## Slitrk5, SLIT and NTRK-like family, member 5 in Rattus norvegicus [M0R9U3]

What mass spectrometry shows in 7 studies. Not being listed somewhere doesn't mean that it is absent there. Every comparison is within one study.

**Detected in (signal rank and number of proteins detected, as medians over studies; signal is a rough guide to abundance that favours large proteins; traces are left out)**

- hippocampus	rank 3800 of 8000 (3 studies, 3000 to 4600)
- frontal cortex	rank 3400 of 5800 (2 studies, 3300 to 3500)
- medial prefrontal cortex	rank 3000 of 4500 (1 study)

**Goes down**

- thapsigargin 200 nM (24 h) vs untreated — rat INS-1E insulinoma cells — 1.5× (n=2)